== CAN2 (Probable lysine/arginine permease CAN2), Candida albicans ==

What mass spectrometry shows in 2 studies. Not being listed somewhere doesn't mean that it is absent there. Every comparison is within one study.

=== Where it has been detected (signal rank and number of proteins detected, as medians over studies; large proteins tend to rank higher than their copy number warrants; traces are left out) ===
  cultured cells  no. 2100 of 3300 (1 study)

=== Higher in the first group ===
  15 min copper stress vs before copper, wild type [Candida albicans cells]: quantified only in WT 15 min Cu (n=3)

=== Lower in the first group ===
  Lee medium vs YNB minimal medium [Candida albicans SC5314 cells]: 8.5x (n=4)